**5-Hydroxy-3,4-dihydro-2(1H)-quinolinone**

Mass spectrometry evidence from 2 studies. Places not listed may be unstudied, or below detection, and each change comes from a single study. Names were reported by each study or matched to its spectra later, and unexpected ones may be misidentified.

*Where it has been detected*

- urine (Homo sapiens) | 1 study
- cecal contents (Mus musculus) | 1 study
- cecal contents (Mus musculus with Eggerthella lenta) | 1 study
- large intestine contents (Mus musculus) | 1 study
- large intestine contents (Mus musculus with Eggerthella lenta) | 1 study
- small intestine contents (Mus musculus) | 1 study
- small intestine contents (Mus musculus with Eggerthella lenta) | 1 study